TG 18:0_16:1_10:0

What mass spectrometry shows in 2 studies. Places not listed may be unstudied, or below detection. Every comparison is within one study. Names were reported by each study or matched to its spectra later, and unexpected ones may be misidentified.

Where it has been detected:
- blood plasma (Homo sapiens); 1 study
- lung (Mus musculus); 1 study
- lung (Mus musculus with Mycobacterium tuberculosis); 1 study